# Cortolone

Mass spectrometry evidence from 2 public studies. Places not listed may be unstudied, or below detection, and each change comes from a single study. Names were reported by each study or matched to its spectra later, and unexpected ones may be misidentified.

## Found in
* feces (Homo sapiens)	1 study
* blood (Homo sapiens)	1 study
* blood plasma (Homo sapiens)	1 study